Drosophila melanogaster Gclm, GCS light chain [Q9VCW6]

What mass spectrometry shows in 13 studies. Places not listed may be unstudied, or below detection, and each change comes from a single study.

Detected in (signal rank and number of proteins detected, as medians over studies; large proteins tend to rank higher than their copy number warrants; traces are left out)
testis	#660 of 5700 (1 study)
prepupa	#860 of 6900 (1 study)
whole body	#810 of 4900 (2 studies, 560 to 1100)
larva	#920 of 5100 (2 studies, 580 to 1300)
head	#1100 of 5300 (3 studies, 910 to 1400)
midgut	#850 of 2400 (1 study)
male accessory gland	#850 of 1500 (1 study)
S2R+ cells	#1600 of 4200 (1 study)

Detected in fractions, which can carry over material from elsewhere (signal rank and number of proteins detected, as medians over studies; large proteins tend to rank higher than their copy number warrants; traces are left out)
L2-4 cells, cytoplasm	#590 of 3300 (1 study)
L2-4 cells, membranes	#980 of 3900 (1 study)

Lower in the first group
POLγ exonuclease-deficient mtDNA mutator vs tamas wild-type control [fat body of third instar Drosophila melanogaster larvae]: 1.6× (n=4)

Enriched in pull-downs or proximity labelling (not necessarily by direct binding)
Golgi Mgat2-TurboID vs lacZ without TurboID [NeutrAvidin pull-downs of biotinylated proteins from fat body of non-ablated Drosophila melanogaster larvae, sampled at the 6 h time point]: quantified only in Golgi Mgat2-TurboID (n=3)
anti-BRP immunoprecipitation vs IgG control [immunoprecipitates from synaptosome preparations of adult Drosophila melanogaster heads]: 7.6× (n=4)